PA14_73120 (Putative periplasmic transport protein), Pseudomonas aeruginosa

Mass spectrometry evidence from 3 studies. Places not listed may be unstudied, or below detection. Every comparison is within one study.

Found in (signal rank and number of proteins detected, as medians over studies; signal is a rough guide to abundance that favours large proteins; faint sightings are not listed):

pellicle biofilm [rank 170 of 1800 (1 study)]

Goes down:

10 µM calprotectin vs untreated, in Pseudomonas aeruginosa PA14 cells grown in metal-replete chemically defined medium: 2.1x (n=5)
nutrient-replete growth vs 48 h nitrogen starvation, in Pseudomonas aeruginosa UCBPP-PA14 cells in MOPS minimal medium: 1.9x (n=4)